Title: Uncharacterized protein (PF3D7_1474000) in Plasmodium falciparum

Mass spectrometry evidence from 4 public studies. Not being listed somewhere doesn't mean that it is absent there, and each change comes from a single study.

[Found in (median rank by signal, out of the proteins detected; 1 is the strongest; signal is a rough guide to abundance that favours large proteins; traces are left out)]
- gametocytes; #530 of 4300 (1 study)
- cultured cells; #840 of 3800 (2 studies, 630 to 1000)
- stage V gametocytes; #1400 of 2300 (1 study)

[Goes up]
- GID2 knockout vs wild type — Plasmodium falciparum parasites in cultured human red blood cells, whole cell lysate — 1.7-fold (n=5)
- GD1 knockout vs wild type, day 5 — Plasmodium falciparum gametocytes in cultured human red blood cells — 1.7-fold (n=5)

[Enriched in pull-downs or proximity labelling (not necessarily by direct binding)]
- rapalog-induced miniTurbo recruitment to PfVAP vs no rapalog — streptavidin pull-downs from Plasmodium falciparum 3D7 blood-stage parasites expressing 2xFKBP-PfVAP and FRB-miniTurbo — 2.2-fold (n=3)